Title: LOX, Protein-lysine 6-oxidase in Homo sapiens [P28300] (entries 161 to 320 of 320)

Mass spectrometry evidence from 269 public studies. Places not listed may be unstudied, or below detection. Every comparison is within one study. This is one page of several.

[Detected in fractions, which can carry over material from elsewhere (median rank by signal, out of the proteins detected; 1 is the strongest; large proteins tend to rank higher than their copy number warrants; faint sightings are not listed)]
- skin, amyloid fibril extract: no. 120 of 1900 (1 study)
- bone marrow mesenchymal stem cells, culture medium: no. 93 of 870 (1 study)
- dermis, guanidine-extractable matrix: no. 38 of 140 (1 study)
- adipose-derived mesenchymal stem cells, culture medium: no. 56 of 270 (1 study)
- adipose-derived stem cells, culture medium: no. 97 of 700 (1 study)
- pancreatic stellate cells, culture medium: no. 180 of 2100 (1 study)
- mesenchymal progenitors, culture medium: no. 56 of 190 (1 study)
- bone marrow mesenchymal stromal cells, culture medium: no. 180 of 1900 (1 study)
- dermal fibroblasts, culture medium: no. 170 of 1500 (2 studies, 81 to 250)
- amniotic mesenchymal stem cells, culture medium: no. 140 of 970 (1 study)
- stem cells from human exfoliated deciduous teeth, culture medium: no. 200 of 2100 (1 study)
- SUIT-2 cells, culture medium: no. 190 of 1900 (1 study)
- dental pulp stem cells, culture medium: no. 240 of 2300 (1 study)
- WI-26 fibroblasts, culture medium: no. 220 of 2000 (1 study)
- adipose-derived mesenchymal stromal cells, culture medium: no. 150 of 870 (4 studies, 80 to 180)
- fibroblasts, mitochondria: no. 260 of 2300 (1 study)
- palmar fascia, decellularized extracellular matrix: no. 120 of 430 (1 study)
- mesenchymal stem cells, culture medium: no. 180 of 950 (1 study)
- endometrial stromal cells, culture medium: no. 160 of 620 (1 study)
- adipocytes, culture medium: no. 260 of 1600 (1 study)
- 3D bone model, culture medium: no. 330 of 2300 (1 study)
- pancreatic stellate cells, cell surface: no. 300 of 1800 (1 study)
- MDA-MB-231 cells, culture medium: no. 350 of 2000 (3 studies, 120 to 430)
- IMR-90 cells, insoluble fraction: no. 680 of 7300 (1 study)
- breast fibroblasts, extracellular vesicles: no. 270 of 1100 (1 study)
- HUVEC, culture medium: no. 450 of 3100 (1 study)
- mesenchymal stromal cells, extracellular vesicles: no. 400 of 2200 (1 study)
- foreskin fibroblasts, cytoplasm: no. 800 of 5900 (1 study)
- cancer-associated fibroblasts, culture medium: no. 700 of 4100 (1 study)
- HIPEC cells, extracellular vesicles: no. 600 of 2200 (1 study)
- glioblastoma cells, culture medium: no. 680 of 2400 (1 study)
- fibroblasts, mitochondria-enriched membranes: no. 780 of 3100 (1 study)
- nasal epithelial cells, mucus: no. 1000 of 4000 (1 study)
- bronchial epithelial cells, mucus: no. 1000 of 4000 (1 study)
- foreskin fibroblasts, nucleus: no. 1200 of 4500 (1 study)
- engineered vascular tissue, ECM-enriched extract (guanidine): no. 1700 of 7800 (1 study)
- iPSC-derived cardiac fibroblast matrix, decellularized extracellular matrix: no. 1500 of 5700 (1 study)
- IMR-90 cells, soluble fraction: no. 1700 of 7100 (1 study)

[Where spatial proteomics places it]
- endoplasmic reticulum (UniProt gives secreted and extracellular space): MRC-5 cells, HFFF2 cells

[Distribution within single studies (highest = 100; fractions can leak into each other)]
- pleura cancer cell lines 100, thyroid cancer cells 93, central nervous system cancer cell lines 31, kidney cancer cell lines 21, down to biliary tract cancer cell lines 6
- BT-549 cells 100, HCC1569 cells 33, HCC1187 cells 15, MCF7 cells 14, down to HCC70 cells 11
- BT-549 cells 100, MDA-MB-231 cells 41, HCC2157 cells 21, HCC1599 cells 15, down to MDA-MB-468 cells 13
- hepatic stellate cells 100, liver sinusoidal endothelial cells 13
- foreskin fibroblasts 100, embryoid bodies 12, induced pluripotent stem cells 9
- foreskin fibroblasts 100, embryoid bodies 36, embryonic stem cells 34
- foreskin fibroblasts 100, embryoid bodies 30, embryonic stem cells 27
- iPSC-derived endothelial cells 100, HUVEC 11
- RPE1 cells 100, U2OS cells 20, HEK293T cells 6, HCT116 cells 5
- SNU-182 cells 100, SNU-387 cells 71, Huh7 cells 24, Hep3B cells 11, down to HuH-6 cells 1
- NCI-H1975 cells 100, LPS141 cells 72, SK-MEL-147 cells 52, BLM cells 38
- cancer-associated fibroblasts culture medium 100, lung cancer cell lines culture medium 31, colorectal cancer cell lines culture medium 27, pancreatic cancer cell lines culture medium 23
- SNU-182 cells 100, SNU-387 cells 70, PH5CM-LTb1 cells 33, Huh7 cells 24, down to Huh-6 cells 1
- GIN31 cells membranes 100, astrocytes membranes 48, GIN28 cells membranes 33, GIN8 cells membranes 7
- BT-549 cells 100, MDA-MB-231 cells 6, MCF10A cells 3
- fractions of HEK293T cells: REEP5-positive ER membrane vesicles 100, microsomes 24, whole 12

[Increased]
- human A673 Ewing sarcoma cells with doxycycline-inducible EWSR1-FLI1 shRNA | doxycycline-induced EWSR1-FLI1 knockdown vs untreated | 2.5× (n=3)
- primary human alveolar type 2 epithelial cells cultured in decellularized human lung slices (newly synthesized proteins) | TGF-β1 (2 ng/ml, days 7-13) vs untreated, both at day 13 | 27× (n=4)
- human ASC/TERT1 adipose-derived mesenchymal stem cells carrying an empty vector | osteogenic induction for 14 days vs growth medium (day 0), mock control cells | 2.5× (n=3)
- human ASC/TERT1 adipose-derived mesenchymal stem cells carrying a control shRNA vector | osteogenic induction for 14 days vs growth medium (day 0), control shRNA cells | 2.5× (n=3)
- surgically resected breast tissue from patients with triple-negative breast cancer | triple-negative breast tumor vs matched adjacent non-tumor tissue | 1.9× (n=9)
- human BT-549 breast cancer cells vs human MCF-10A breast epithelial cells | BT-549 triple-negative breast cancer cells vs non-tumorigenic MCF-10A cells | 32× (n=9)
- choroid plexus organoids grown from a human stem cell line | 1% O2 for 24 h then 24 h normoxia vs healthy normoxia | 2× (n=9)
- conditioned basal media from primary human coronary artery smooth muscle cells | wild-type anastellin (30 µM, 24 h) vs untreated | 3.8× (n=3)
- human foreskin fibroblasts (HFF) | 1 uM niclosamide vs DMSO | 2.2× (n=3, technical repeats)
- human foreskin fibroblasts (HFF) | 10 uM niclosamide vs DMSO | 3.8× (n=3, technical repeats)
- human HFFF-TERT fibroblasts | vaccinia virus 4 h vs 18 h mock | 1.3× (n=3)
- human HFFF-TERT fibroblasts | MG132 (from 2 h after infection) vs no MG132, in vaccinia virus infection at 12 h | 2.5× (n=3)
- human HT-1080 cells | NCGC-6782 (1 µM, 24 h) vs DMSO | 1.7× (n=4)
- human hTERT RPE-1 retinal pigment epithelial cells | ionizing radiation-induced senescence vs proliferating cells | 2.1× (n=4)
- human hTERT-RPE-1 cells synchronised with palbociclib | 15 h (M/early G1) vs 0 h after release from palbociclib arrest | 1.3× (n=2)
- induced hepatocytes differentiated from human iPSCs in culture vs human induced pluripotent stem cells | induced hepatocytes vs iPSCs, both control | quantified only in iHep control (n=5)
- decellularized extracellular matrix deposited by iPSC-derived cardiac fibroblasts | pro-fibrotic conditions (no bFGF, higher seeding density) vs control (bFGF) | 2.1× (n=3)
- human iPSC-derived endothelial cells vs human induced pluripotent stem cells | iPSC-derived endothelial cells (day 21) vs undifferentiated iPSCs | quantified only in iEC (n=3)
- human Ff-I01 iPSCs differentiated into hepatocyte-like cells in 2D culture | day 13 of differentiation vs day 0 iPSCs | 19× (n=3)
- human Ff-I01 iPSCs differentiated into hepatocyte-like cells in 2D culture | day 17 of differentiation vs day 0 iPSCs | 15× (n=2)
- human Ff-I01 iPSCs differentiated into hepatocyte-like cells in 2D culture | day 21 of differentiation vs day 0 iPSCs | 7.5× (n=3)
- human JMSU1 bladder cancer cells | erdafitinib-resistant vs parental | 3.7× (n=3)
- human KGN granulosa tumor cells | PUM2 siRNA vs non-targeting siRNA | 2× (n=3)
- culture medium of human kidney PDGFRβ+ mesenchymal cells | TGF-β1 (72 h) vs untreated | 1.4× (n=3)
- human LX2 hepatic stellate cells | TGFb vs serum-free medium alone | 1.9× (n=3)
- conditioned medium of human LX-2 hepatic stellate cell line | TGF-β1 vs untreated | 1.8× (n=4)
- human MCF-7 breast cancer cells FACS-sorted from 3D spheroids | co-culture with neural progenitor cells vs spheroids alone | 1.5× (n=4)
- conditioned medium of immortalized Duchenne muscular dystrophy human myotubes | TGFb1 (20 ng/ml, 5 h) vs untreated, both with control siRNA | 7.7× (n=3)
- conditioned medium of immortalized Duchenne muscular dystrophy human myotubes | TGFb1 (20 ng/ml, 5 h) vs untreated, both with SETDB1 knockdown | 9.7× (n=3)
- primary proximal tubular epithelial cells cultured from human kidney | hypoxia (1% O2, 24 h) vs normoxia (20% O2, 24 h) | 1.6× (n=3)
- human RD-ES Ewing sarcoma cells with doxycycline-inducible EWSR1-FLI1 shRNA | doxycycline-induced EWSR1-FLI1 knockdown vs untreated | 6.1× (n=3)
- in vitro differentiated human SGBS adipocytes | 10 µM TCBPA vs DMSO (4 days) | 1.8× (n=4)
- in vitro differentiated human SGBS adipocytes | 10 µM TBBPA vs DMSO (8 days) | 2.7× (n=4)
- in vitro differentiated human SGBS adipocytes | 10 µM TCBPA vs DMSO (8 days) | 2.3× (n=4)
- human SK-HEP-1 hepatocellular carcinoma cells | 3D culture vs 2D culture | 1.5× (n=4)
- normal skin tissue adjacent to keloid scars from patients | keloid scar vs adjacent normal skin | 2.7× (n=6)
- urine of adult people | CKD stage 5 vs healthy controls | 5.3× (n=6)
- urine of adult people | CKD stage 5 vs CKD stage 1 | 13× (n=9)
- urine of people in living kidney transplantation | recipients 4 weeks after transplantation vs donors before transplantation | 4.8× (n=23)
- secreted proteins in culture medium of human WI-26 fibroblasts | GRASP55 knockout vs wild type | 1.8× (n=4)

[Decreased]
- human 1BR3-hTERT immortalized fibroblasts | 6 Gy irradiation (48 h) vs untreated, in PBRM1 knockout cells | 1.4× (n=2)
- conditioned medium of human adipocytes differentiated in culture from adipose-derived stem cells | HSL siRNA knockdown vs control GFP siRNA | 2.4× (n=8)
- extracellular vesicles isolated from human amniotic fluid | term vs second trimester gestation | 1.9× (n=6)
- cultured human cells | FBL knockdown vs scrambled control, 48 h | 2.2× (n=3)
- cultured human cells | FBL knockdown vs scrambled control, 96 h | 1.4× (n=3)
- human Daoy medulloblastoma cells | LIN28B siRNA vs non-targeting control siRNA | 2.4× (n=3)
- adipocytes differentiated in culture from stromal vascular fraction cells of human subcutaneous adipose tissue | rosiglitazone vs solvent control | 3× (n=7)
- human gingival fibroblasts cultured in vitro | HSV-1 infection 36 h vs 0 h | 2× (n=3)
- human gingival fibroblasts cultured in vitro | HSV-1 infection 48 h vs 0 h | 1.8× (n=3)
- human gingival fibroblasts cultured in vitro | HSV-1 infection 72 h vs 0 h | 1.8× (n=3)
- human HEK293 Flp-In T-REx cells with tetracycline-induced KRAS-APEX2 fusion | KRAS G12D vs wild-type KRAS expression | 1.7× (n=3)
- human HEK293 Flp-In T-REx cells with tetracycline-induced KRAS-APEX2 fusion | KRAS G13D vs wild-type KRAS expression | 2.2× (n=3)
- human HEK293T cells | miR-34a vs negative control siRNA | 1.3× (n=5)
- human HEK293T cells | abasic-modified miR-34a vs negative control siRNA | 1.4× (n=5)
- human embryonic stem cell-derived skeletal muscle myotubes (GENEA016 line) differentiated in culture | follistatin vs untreated | 1.6× (n=3)
- human HFF-1 foreskin fibroblasts | HCMV infection (48 h) vs mock, in wild-type cells | 1.7× (n=4)
- human HFF-1 foreskin fibroblasts | HCMV infection (72 h) vs mock, in wild-type cells | 3× (n=4)
- human HFF-1 foreskin fibroblasts | HCMV infection (48 h) vs mock, in ZAP knockout cells | 2.1× (n=4)
- human HFF-1 foreskin fibroblasts | HCMV infection (72 h) vs mock, in ZAP knockout cells | 3.4× (n=4)
- human HFFF-TERT fibroblasts | vaccinia virus 12 h vs 18 h mock | 1.7× (n=3)
- human HFFF-TERT fibroblasts | vaccinia virus 18 h vs 18 h mock | 2.1× (n=3)
- human HMC3 microglial cells | narciclasine (24 h) vs DMSO | 4× (n=3)
- human Huh7.5 hepatoma cells transduced with lentivirus | Zika virus infection vs mock, in empty-vector control cells | quantified only in control mock (n=4)
- proliferative early-passage human IMR90 lung fibroblasts | Inflachromene (5 days) vs untreated | 1.7× (n=3)
- human induced pluripotent stem cells 201B7 vs human dermal fibroblasts HDF1388 in culture | iPSC 201B7 vs parental dermal fibroblasts | quantified only in Fibroblasts (n=3)
- human KGN granulosa tumor cells | 50 µM forskolin (24 h) vs ethanol solvent control | 1.6× (n=3)
- human LX2 hepatic stellate cells | A-83-01 vs no inhibitor, both with TGFb | 1.7× (n=3)
- human LX2 hepatic stellate cells | 25% cell-free amniotic fluid vs none, both with TGFb | 2× (n=3)
- FACS-sorted green-labelled human M1B26 cells (transformed MCF10A derivative) vs FACS-sorted red-labelled human MCF10A breast epithelial cells | transformed M1B26 cells vs MCF10A cells | 1.8× (n=5)
- human mesenchymal stem cells during induced adipogenic differentiation | day 2 vs day 0 of adipogenic induction, no inhibitor | 2.4× (n=3)
- patient-derived organoids from metastatic prostate cancer (line B110L) | olaparib plus abiraterone (24 h) vs untreated | 1.7× (n=2)
- primary human retinal endothelial cells | miR-143 mimic vs scrambled control miRNA | 2.6× (n=4)
- human induced pluripotent stem cell-derived retinal pigment epithelium monolayers | 48 h after enzymatic dissociation vs undissociated monolayer | 1.3× (n=3)
- human RPE1 cells arrested in G1 with palbociclib | enlarged cells vs contact-inhibited cells, both in palbociclib for 6 days | 1.3× (n=3)
- in vitro differentiated human SGBS adipocytes | rosiglitazone vs DMSO (4 days) | 1.7× (n=4)
- in vitro differentiated human SGBS adipocytes | 10 µM TBBPS vs DMSO (4 days) | 1.6× (n=4)
- in vitro differentiated human SGBS adipocytes | rosiglitazone vs DMSO (8 days) | 1.7× (n=3)
- human SH-SY5Y neuroblastoma cells | differentiation for 10 days vs undifferentiated, wild type | 3.2× (n=3)
- full-thickness skin biopsies from leg wounds of healthy older adults | 2 days after wounding vs 1 day after wounding | 1.9× (n=14)
- full-thickness skin biopsies from leg wounds of healthy older adults | 7 days after wounding vs 1 day after wounding | 2.9× (n=14)
- sonicate fluid from arthroplasty components removed at revision surgery from people | periprosthetic joint infection vs non-infectious arthroplasty failure | 2.2× (n=24)
- human U2OS cells | EL133 vs Bardoxolone | 1.6× (n=4)
- human umbilical vein endothelial cells (HUVEC) cultured under flow or static conditions | laminar shear stress vs static | 4.1× (n=4)
- human umbilical vein endothelial cells (HUVEC) cultured under flow or static conditions | oscillatory shear stress vs static | 2.6× (n=4)
- human WPMY-1 prostate stromal cells | miR-141 overexpression vs scrambled control | 1.6× (n=3)

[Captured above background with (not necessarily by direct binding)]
- anti-HA Lyso-IP from human ARPE19 cells | TMEM192-HA Lyso-IP of wild type cells vs cells without HA tag | 4.1× (n=4)
- GFP-Trap pull-downs from human hTERT-RPE1 cells stably expressing GFP-WDFY2 vs GFP-Trap pull-downs from human hTERT-RPE1 cells stably expressing GFP | GFP-WDFY2 pull-down vs GFP alone | 2.1× (n=3)
- anti-FLAG pull-downs from human umbilical vein endothelial cells (HUVECs) transduced with adenovirus | FLAG-TAZ S89A pull-down vs GFP control pull-down | 2.7× (n=3)
- anti-FLAG pull-downs from human umbilical vein endothelial cells (HUVECs) transduced with adenovirus | FLAG-YAP S127A pull-down vs GFP control pull-down | 5× (n=3)
- streptavidin pull-downs from human MDA-MB-468 cells | LOX-BioID pull-down vs control pull-down | quantified only in LOX BioID (n=3)
- GFP-trap pull-downs from human RPE1 WDR34-knockout cells stably expressing GFP-tagged proteins, after DSP cross-linking | GFP-WDR34 wild type pull-down vs GFP alone | 2.6× (n=3)

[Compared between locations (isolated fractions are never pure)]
- Homo sapiens | embryonal carcinoma cells vs foreskin fibroblasts | quantified only in Fibroblasts (n=3)
- Homo sapiens | blood outgrowth endothelial cells vs umbilical vein endothelial cells, both untreated | 9.1× higher (n=3)
- Homo sapiens culture medium | CAF secretome vs colorectal cancer cell secretome | 3× higher (n=9)
- Homo sapiens | cancer-associated fibroblasts vs cancer cell lines | 13× higher (n=3)
- Homo sapiens | cultured fibroblasts vs cultured keratinocytes | quantified only in fibroblasts (n=5)
- Homo sapiens | embryonic stem cells vs foreskin fibroblasts | quantified only in Fibroblasts (n=3)
- Homo sapiens | fibroblasts vs iPSCs | 10× higher (n=3)
- Homo sapiens | foreskin fibroblasts vs H9 embryonic stem cells | 2.9× higher (n=3)
- Homo sapiens | foreskin fibroblasts vs HS980 embryonic stem cells | 3.5× higher (n=3)
- Homo sapiens | immortalized HCMEC/D3 cells vs primary HBMVEC | 3× lower (n=3)
- Homo sapiens | hepatic stellate cells vs hepatocytes | quantified only in Stellate cells (n=3)
- Homo sapiens | stroma vs tumor epithelium | 10× higher (n=15)
- Homo sapiens | subacromial bursa vs supraspinatus tendon | 4.3× lower (n=7)
- Homo sapiens trophectoderm stem cells | extracellular vesicles vs whole cell lysate | 1.7× lower (n=6)